PI 18:1_20:1

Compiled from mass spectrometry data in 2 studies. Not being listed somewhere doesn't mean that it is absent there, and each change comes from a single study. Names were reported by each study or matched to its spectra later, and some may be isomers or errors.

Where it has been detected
tongue (Homo sapiens); 1 study
MDA-MB-231 cells (Homo sapiens); 1 study
KPC cells (Mus musculus); 1 study